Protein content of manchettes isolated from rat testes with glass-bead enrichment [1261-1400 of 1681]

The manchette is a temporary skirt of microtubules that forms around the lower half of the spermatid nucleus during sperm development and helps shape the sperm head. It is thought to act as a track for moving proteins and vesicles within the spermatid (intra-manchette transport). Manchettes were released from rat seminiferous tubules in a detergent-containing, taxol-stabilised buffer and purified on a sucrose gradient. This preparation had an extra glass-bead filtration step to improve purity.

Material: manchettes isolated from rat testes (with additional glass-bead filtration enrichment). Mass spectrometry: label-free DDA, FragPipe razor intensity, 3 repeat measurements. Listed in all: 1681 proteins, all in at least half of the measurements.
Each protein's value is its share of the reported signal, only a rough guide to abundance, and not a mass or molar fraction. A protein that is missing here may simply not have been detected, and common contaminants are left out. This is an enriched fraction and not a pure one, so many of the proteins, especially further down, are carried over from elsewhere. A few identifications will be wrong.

Enhancer of mRNA-decapping protein 4 (Edc4) [Q3ZAV8]: 23 ppm, annotated in: cytoplasm and p-body; Hemoglobin subunit alpha-1/2 (Hba1) [P01946]: 23 ppm, seen in 2 of 3; SUMO-interacting motif-containing protein 1 (Simc1) [F1LWT0]: 23 ppm, annotated in: nucleus and pml body; 1-phosphatidylinositol 4,5-bisphosphate phosphodiesterase beta-4 (Plcb4) [Q9QW07]: 23 ppm, annotated in: cell membrane; Isocitrate dehydrogenase [NAD] subunit alpha, mitochondrial (Idh3a) [Q99NA5]: 23 ppm, annotated in: mitochondrion; Nucleus accumbens-associated protein 1 (Nacc1) [O35260]: 22 ppm, annotated in: nucleus and cytoplasm; HAUS augmin-like complex subunit 1 (Haus1) [Q9R0A8]: 22 ppm, annotated in: cytoplasm and cytoskeleton; Sigma intracellular receptor 2 (Tmem97) [Q5U3Y7]: 22 ppm, annotated in: rough endoplasmic reticulum membrane and nucleus; Cathepsin D (Ctsd) [P24268]: 22 ppm, annotated in: lysosome and melanosome; Golgi SNAP receptor complex member 2 (Gosr2) [O35165]: 22 ppm, annotated in: Golgi and endoplasmic reticulum; Intraflagellar transport protein 81 homolog (Ift81) [P83829]: 22 ppm, annotated in: cell projection and cilium; Phosphoglycerate mutase 1 (Pgam1) [P25113]: 22 ppm; Phospholipid phosphatase 3 (Plpp3) [P97544]: 22 ppm, annotated in: cell membrane and basolateral cell membrane; Serine/threonine-protein phosphatase 4 catalytic subunit (Ppp4c) [Q5BJ92]: 22 ppm, annotated in: cytoplasm and nucleus; Intraflagellar transport protein 80 homolog (Ift80) [Q66HB3]: 22 ppm, annotated in: cytoplasm and cytoskeleton; Transcription initiation factor TFIID subunit 9 (Taf9) [Q5BKE0]: 22 ppm, annotated in: nucleus; Na(+)/H(+) exchange regulatory cofactor NHE-RF1 (Nherf1) [Q9JJ19]: 22 ppm, annotated in: cytoplasm and apical cell membrane; Cystatin-12 (Cst12) [Q8VII2]: 22 ppm, seen in 2 of 3, annotated in: secreted; Thimet oligopeptidase (Thop1) [P24155]: 22 ppm, annotated in: cytoplasm; Cilia- and flagella-associated protein 157 (Cfap157) [Q4V7B0]: 22 ppm, annotated in: cytoplasm and cytoskeleton; Guanine nucleotide-binding protein G(o) subunit alpha (Gnao1) [P59215]: 21 ppm, annotated in: cell membrane and membrane; Programmed cell death 6-interacting protein (Pdcd6ip) [Q9QZA2]: 21 ppm, seen in 2 of 3, annotated in: cytoplasm and cytosol; ATP-dependent DNA/RNA helicase DHX36 (Dhx36) [D4A2Z8]: 21 ppm, annotated in: nucleus and cytoplasm; AP-3 complex subunit mu-1 (Ap3m1) [P53676]: 21 ppm, annotated in: Golgi and cytoplasmic vesicle membrane; Heterogeneous nuclear ribonucleoprotein H2 (Hnrnph2) [Q6AY09]: 21 ppm, annotated in: nucleus and nucleoplasm; Polyglutamine-binding protein 1 (Pqbp1) [Q6PCT5]: 21 ppm, annotated in: nucleus and cytoplasmic granule; Membrane-associated progesterone receptor component 2 (Pgrmc2) [Q5XIU9]: 21 ppm, annotated in: membrane and nucleus; Putative divalent cation/proton antiporter TMEM165 (Tmem165) [Q4V899]: 21 ppm, seen in 2 of 3, annotated in: Golgi; Connector enhancer of kinase suppressor of ras 3 (Cnksr3) [Q5SGD7]: 21 ppm, annotated in: cytoplasm and apical cell membrane.
Golgi SNAP receptor complex member 1 (Gosr1) [Q62931]: 21 ppm, annotated in: Golgi; Glycerate kinase (Glyctk) [Q0VGK3]: 21 ppm, annotated in: cytoplasm; Zinc-regulated GTPase metalloprotein activator 1 (Zng1) [Q99MB4]: 21 ppm, annotated in: nucleus; Ras-related protein Ral-A (Rala) [P63322]: 21 ppm, annotated in: cell membrane and cleavage furrow; Janus kinase and microtubule-interacting protein 1 (Jakmip1) [Q3SWS9]: 21 ppm, seen in 2 of 3, annotated in: cytoplasm and cytoskeleton; Mitochondrial-processing peptidase subunit beta (Pmpcb) [Q03346]: 21 ppm, annotated in: mitochondrion; Ras-related protein Rab-13 (Rab13) [P35286]: 20 ppm, annotated in: cell membrane and cytoplasmic vesicle membrane; Serine/arginine-rich splicing factor 9 (Srsf9) [Q5PPI1]: 20 ppm, annotated in: nucleus; Mitochondrial glutamate carrier 2 (Slc25a18) [Q505J6]: 20 ppm, annotated in: mitochondrion; Complex I assembly factor ACAD9, mitochondrial (Acad9) [B1WC61]: 20 ppm, annotated in: mitochondrion; Coiled-coil domain-containing protein 146 (Ccdc146) [Q66H60]: 20 ppm, annotated in: cytoplasm and cytoskeleton; BTB/POZ domain-containing protein 9 (Btbd9) [Q5PQR3]: 20 ppm; CUGBP Elav-like family member 2 (Celf2) [Q792H5]: 20 ppm, annotated in: nucleus and cytoplasm; 14-3-3 protein eta (Ywhah) [P68511]: 20 ppm, annotated in: cytoplasm; Mitochondrial nicotinamide adenine dinucleotide transporter SLC25A51 (Slc25a51) [Q52KK3]: 20 ppm, annotated in: mitochondrion; UBX domain-containing protein 1 (Ubxn1) [Q499N6]: 19 ppm, annotated in: cytoplasm; HIG1 domain family member 1A, mitochondrial (Higd1a) [Q8VH49]: 19 ppm, seen in 2 of 3, annotated in: mitochondrion; Ubiquitin recognition factor in ER-associated degradation protein 1 (Ufd1) [Q9ES53]: 19 ppm, annotated in: nucleus and cytoplasm; Acidic leucine-rich nuclear phosphoprotein 32 family member B (Anp32b) [Q9EST6]: 19 ppm, annotated in: nucleus; Ubiquitin carboxyl-terminal hydrolase 46 (Usp46) [F1M625]: 19 ppm, seen in 2 of 3, annotated in: cytoplasm; DnaJ homolog subfamily C member 16 (Dnajc16) [Q5FVM7]: 19 ppm, seen in 2 of 3, annotated in: endoplasmic reticulum; Cytochrome b-c1 complex subunit 8 (Uqcrq) [Q7TQ16]: 19 ppm, seen in 2 of 3, annotated in: mitochondrion; Guanine nucleotide-binding protein G(I)/G(S)/G(T) subunit beta-3 (Gnb3) [P52287]: 19 ppm; Spermatogenesis associated 6-like protein (Spata6l) [Q6AYJ3]: 19 ppm; Sideroflexin-1 (Sfxn1) [Q63965]: 19 ppm, annotated in: mitochondrion; Anamorsin (Ciapin1) [Q5XID1]: 19 ppm, annotated in: cytoplasm and nucleus; Leucine-rich repeat-containing protein 74A (Lrrc74a) [A0JPI9]: 19 ppm; Adenosylhomocysteinase (Ahcy) [P10760]: 18 ppm, annotated in: cytoplasm and melanosome; Ribosome biogenesis regulatory protein homolog (Rrs1) [A1A5P2]: 18 ppm, annotated in: nucleus and nucleolus.
Zinc finger MYND domain-containing protein 10 (Zmynd10) [Q6AXZ5]: 18 ppm, annotated in: cytoplasm and cytoskeleton; SURP and G-patch domain-containing protein 1 (Sugp1) [Q68FU8]: 18 ppm, annotated in: nucleus; Dihydrolipoyl dehydrogenase, mitochondrial (Dld) [Q6P6R2]: 18 ppm, annotated in: mitochondrion and nucleus; Profilin-4 (Pfn4) [Q5IRJ7]: 18 ppm, annotated in: cytoplasm; Pumilio homolog 3 (Pum3) [Q562C7]: 18 ppm, annotated in: nucleus and nucleolus; Monocarboxylate transporter 2 (Slc16a7) [Q63344]: 18 ppm, seen in 2 of 3, annotated in: cell membrane and basolateral cell membrane; Arf-GAP domain and FG repeat-containing protein 1 (Agfg1) [Q4KLH5]: 18 ppm, annotated in: nucleus and cytoplasmic vesicle; Prosaposin (Psap) [P10960]: 18 ppm, annotated in: lysosome and secreted; 3-phosphoinositide-dependent protein kinase 1 (Pdpk1) [O55173]: 18 ppm, annotated in: cytoplasm and nucleus; General transcription and DNA repair factor IIH helicase/translocase subunit XPB (Ercc3) [Q4G005]: 18 ppm, annotated in: nucleus; MAP/microtubule affinity-regulating kinase 3 (Mark3) [Q8VHF0]: 18 ppm, annotated in: cell membrane and cell projection; Synaptosomal-associated protein 29 (Snap29) [Q9Z2P6]: 17 ppm, annotated in: cytoplasm and Golgi; Insulin-degrading enzyme (Ide) [P35559]: 17 ppm, seen in 2 of 3, annotated in: cytoplasm and cytosol; M-phase phosphoprotein 8 (Mphosph8) [G3V8T1]: 17 ppm, annotated in: nucleus and chromosome; Death domain-associated protein 6 (Daxx) [Q8VIB2]: 17 ppm, annotated in: cytoplasm and nucleus; Dynamin-like GTPase OPA1, mitochondrial (Opa1) [Q2TA68]: 17 ppm, annotated in: mitochondrion; Acetyl-coenzyme A transporter 1 (Slc33a1) [Q6AYY8]: 17 ppm, annotated in: endoplasmic reticulum; Proteasome inhibitor PI31 subunit (Psmf1) [Q5XIU5]: 17 ppm, annotated in: cytoplasm and endoplasmic reticulum; Amyloid beta precursor like protein 2 (Aplp2) [P15943]: 17 ppm, annotated in: membrane; UDP-glucuronic acid decarboxylase 1 (Uxs1) [Q5PQX0]: 17 ppm, annotated in: Golgi; Fatty acid-binding protein 5 (Fabp5) [P55053]: 17 ppm, annotated in: cytoplasm and nucleus; Serpin H1 (Serpinh1) [P29457]: 17 ppm, annotated in: endoplasmic reticulum; Transmembrane protein 11, mitochondrial (Tmem11) [B0BN86]: 17 ppm, seen in 2 of 3, annotated in: mitochondrion; Trafficking protein particle complex subunit 3 (Trappc3) [Q5U1Z2]: 17 ppm, annotated in: Golgi and endoplasmic reticulum; Heat shock 70 kDa protein 1A (Hspa1a) [P0DMW0]: 17 ppm, annotated in: cytoplasm and nucleus; Cullin-associated NEDD8-dissociated protein 2 (Cand2) [Q9R0L4]: 17 ppm, annotated in: nucleus; Protein phosphatase 1 regulatory subunit 36 (Ppp1r36) [Q68FW6]: 17 ppm; Signal transducing adapter molecule 2 (Stam2) [Q5XHY7]: 16 ppm, annotated in: cytoplasm and early endosome membrane; Small ribosomal subunit protein eS21 (Rps21) [P05765]: 16 ppm, annotated in: cytoplasm and cytosol.
Insulin-like growth factor 2 mRNA-binding protein 1 (Igf2bp1) [Q8CGX0]: 16 ppm, annotated in: nucleus and cytoplasm; Tuftelin-interacting protein 11 (Tfip11) [Q5U2Y6]: 16 ppm, annotated in: cytoplasm and nucleus; Alpha-1,6-mannosyl-glycoprotein 2-beta-N-acetylglucosaminyltransferase (Mgat2) [Q09326]: 16 ppm, annotated in: Golgi; Alanine--tRNA ligase, cytoplasmic (Aars1) [P50475]: 16 ppm, annotated in: cytoplasm and nucleus; Sulfate transporter (Slc26a2) [O70531]: 16 ppm, seen in 2 of 3, annotated in: cell membrane and apical cell membrane; Cell adhesion molecule 1 (Cadm1) [Q6AYP5]: 16 ppm, annotated in: cell membrane and synapse; Nucleoporin NDC1 (Ndc1) [Q6AXN4]: 16 ppm, seen in 2 of 3, annotated in: nucleus and nuclear pore complex; Ras-related protein Rap-2b (Rap2b) [P61227]: 16 ppm, annotated in: recycling endosome membrane; Proteasome subunit beta type-7 (Psmb7) [Q9JHW0]: 16 ppm, annotated in: cytoplasm and nucleus; Transcriptional repressor CTCF (Ctcf) [Q9R1D1]: 16 ppm, annotated in: nucleus and nucleoplasm; Transmembrane protein 126A (Tmem126a) [Q5HZA9]: 16 ppm, annotated in: mitochondrion; Alkaline phosphatase, tissue-nonspecific isozyme (Alpl) [P08289]: 16 ppm, annotated in: cell membrane and extracellular vesicle membrane; Calponin-1 (Cnn1) [Q08290]: 16 ppm; N-acylneuraminate cytidylyltransferase (Cmas) [P69060]: 16 ppm, annotated in: nucleus; GTPase KRas (Kras) [P08644]: 15 ppm, annotated in: cell membrane and endomembrane system; Protein CASC3 (Casc3) [Q8K3X0]: 15 ppm, annotated in: cytoplasm and perinuclear region; Glycerol-3-phosphate acyltransferase 1, mitochondrial (Gpam) [P97564]: 15 ppm, annotated in: mitochondrion; Peroxisomal biogenesis factor 3 (Pex3) [Q9JJK4]: 15 ppm, annotated in: peroxisome; NADH-ubiquinone oxidoreductase chain 1 (Mt-nd1) [P03889]: 15 ppm, annotated in: mitochondrion; Monoacylglycerol lipase ABHD6 (Abhd6) [Q5XI64]: 15 ppm, annotated in: late endosome membrane and lysosome; GTP-binding protein 4 (Gtpbp4) [Q99P77]: 15 ppm, annotated in: nucleus and nucleolus; Macoilin (Maco1) [Q4V7D3]: 15 ppm, seen in 2 of 3, annotated in: rough endoplasmic reticulum membrane and nucleus; Utrophin (Utrn) [G3V7L1]: 15 ppm, annotated in: postsynaptic cell membrane and cytoplasm; E3 SUMO-protein ligase NSE2 (Nsmce2) [Q4V8A0]: 15 ppm, annotated in: nucleus and chromosome; Septin-12 (Septin12) [Q4V8G5]: 15 ppm, seen in 2 of 3, annotated in: cytoplasm and cytoskeleton; 3-beta-hydroxysteroid-Delta(8),Delta(7)-isomerase (Ebp) [Q9JJ46]: 15 ppm, annotated in: endoplasmic reticulum and nucleus; Glycosyltransferase 8 domain-containing protein 1 (Glt8d1) [Q6AYF6]: 15 ppm, annotated in: membrane; Actin-related protein 2/3 complex subunit 1A (Arpc1a) [Q99PD4]: 15 ppm, annotated in: cytoplasm and cytoskeleton; Protein phosphatase methylesterase 1 (Ppme1) [Q4FZT2]: 15 ppm.
Mast cell protease 1 (Mcpt1) [P09650]: 15 ppm, annotated in: secreted and cytoplasmic granule; DNA-directed RNA polymerase II subunit RPB7 (Polr2g) [P62489]: 15 ppm, annotated in: nucleus; Destrin (Dstn) [Q7M0E3]: 15 ppm; Centromere protein U (Cenpu) [Q4V8G7]: 14 ppm, annotated in: cytoplasm and nucleus; Protein inturned (Intu) [D4ACE5]: 14 ppm, seen in 2 of 3, annotated in: cytoplasm and cell surface; DDB1- and CUL4-associated factor 8 (Dcaf8) [Q5U2M6]: 14 ppm, annotated in: nucleus and cytoplasm; Peptide-N(4)-(N-acetyl-beta-glucosaminyl)asparagine amidase (Ngly1) [Q5XI55]: 14 ppm, annotated in: cytoplasm; Peptidyl-prolyl cis-trans isomerase FKBP4 (Fkbp4) [Q9QVC8]: 14 ppm, annotated in: cytoplasm and cytosol; Stress-induced-phosphoprotein 1 (Stip1) [O35814]: 14 ppm, annotated in: cytoplasm and nucleus; Toll-interacting protein (Tollip) [A2RUW1]: 14 ppm, annotated in: cytoplasm and endosome; CTP synthase 2 (Ctps2) [Q5U2N0]: 14 ppm; Macrophage-expressed gene 1 protein (Mpeg1) [Q9WV57]: 14 ppm, annotated in: cytoplasmic vesicle membrane and cytoplasmic vesicle; Acyl-CoA (8-3)-desaturase (Fads1) [Q920R3]: 14 ppm, seen in 2 of 3, annotated in: endoplasmic reticulum and mitochondrion; Keratin, type I cytoskeletal 19 (Krt19) [Q63279]: 14 ppm; Rho-related GTP-binding protein RhoB (Rhob) [P62747]: 14 ppm, annotated in: late endosome membrane and cell membrane; E3 ubiquitin-protein ligase RING2 (Rnf2) [Q4KLY4]: 14 ppm, annotated in: nucleus and cytoplasm; Mitochondrial import receptor subunit TOM34 (Tomm34) [Q3KRD5]: 14 ppm, annotated in: cytoplasm and mitochondrion; Serine/threonine-protein phosphatase 1 regulatory subunit 10 (Ppp1r10) [O55000]: 14 ppm, annotated in: nucleus and chromosome; Eukaryotic translation initiation factor 3 subunit I (Eif3i) [B0BNA7]: 14 ppm, seen in 2 of 3, annotated in: cytoplasm; Lipolysis-stimulated lipoprotein receptor (Lsr) [Q9WU74]: 14 ppm, annotated in: cell membrane and cell junction; Something about silencing protein 10 (Utp3) [Q6AXX4]: 14 ppm, annotated in: nucleus and nucleolus; mRNA export factor GLE1 (Gle1) [Q4KLN4]: 14 ppm, annotated in: nucleus and cytoplasm; 6-phosphogluconate dehydrogenase, decarboxylating (Pgd) [P85968]: 14 ppm, seen in 2 of 3, annotated in: cytoplasm; D-3-phosphoglycerate dehydrogenase (Phgdh) [O08651]: 13 ppm.